# Phytase (A0A804N5U7) in Zea mays

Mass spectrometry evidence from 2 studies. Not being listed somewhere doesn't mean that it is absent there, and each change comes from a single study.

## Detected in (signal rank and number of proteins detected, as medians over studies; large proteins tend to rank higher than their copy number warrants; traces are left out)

- leaf  no. 230 of 1500 (1 study)
- root  no. 250 of 1000 (2 studies, 220 to 270)

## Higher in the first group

- leaves of popcorn maize seedlings of the osmotic-sensitive inbred line 1877-3 | PEG osmotic stress vs control in sensitive line | quantified only in Sensitive PEG (n=3)

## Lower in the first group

- roots of popcorn maize seedlings of the osmotic-sensitive inbred line 1877-3 | PEG osmotic stress vs control in sensitive line | quantified only in Sensitive control (n=3)